Arabidopsis thaliana At5g20600, AT5g20600/F7C8_190

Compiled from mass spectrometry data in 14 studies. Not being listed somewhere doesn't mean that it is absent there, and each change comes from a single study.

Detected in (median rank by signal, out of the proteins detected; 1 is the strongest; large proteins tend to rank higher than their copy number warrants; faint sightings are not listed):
- mature pollen | #1600 of 3700 (1 study)
- cell suspension culture | #2900 of 4800 (1 study)
- seedling | #3000 of 4800 (2 studies, 2300 to 3600)
- root | #4100 of 7600 (3 studies, 3900 to 4500)
- whole plant | #5200 of 8500 (2 studies, 4100 to 6300)

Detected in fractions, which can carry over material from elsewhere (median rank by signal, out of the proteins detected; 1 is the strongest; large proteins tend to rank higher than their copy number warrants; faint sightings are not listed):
- root, plasma membrane | #1300 of 4800 (1 study)

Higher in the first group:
- phosphate vs phosphate-starved — Arabidopsis thaliana suspension cell cultures — 2.9-fold (n=4)
- imbibed (48 h) vs after-ripened seeds, monosomal fraction — seeds of Arabidopsis thaliana accession Col-0 — 6.9-fold (n=3)

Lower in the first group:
- Cvi-0 vs Col-0, imbibed seeds, monosomal fraction — seeds of Arabidopsis thaliana accession Cvi-0 vs seeds of Arabidopsis thaliana accession Col-0 — 7.4-fold (n=3)
- light-grown vs dark-grown — Arabidopsis thaliana cell suspension cultures — 1.8-fold (n=4)
- nitrogen starvation vs control with nitrogen — Arabidopsis thaliana Col-0 plants — 2.5-fold (n=4)
- nitrogen starvation vs control with nitrogen, in atg5 knockout — Arabidopsis thaliana plants — quantified only in atg5 control (n=4)
- nitrogen starvation vs control with nitrogen, in atg8 nine-gene mutant — Arabidopsis thaliana plants — quantified only in atg8 control (n=4)

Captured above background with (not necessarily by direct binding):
- VRN1-FLAG line #37 IP vs IP in wild type without the transgene — anti-FLAG immunoprecipitates from crosslinked nuclei of Arabidopsis thaliana seedlings — 7.6-fold (n=2)
- TurboID-ROP6 pull-down vs TurboID-YFP alone, both mock-treated — streptavidin pull-downs from 7-day-old Arabidopsis thaliana seedlings expressing TurboID-Venus-ROP6 vs streptavidin pull-downs from 7-day-old Arabidopsis thaliana seedlings expressing TurboID-YFP — 5.8-fold (n=3)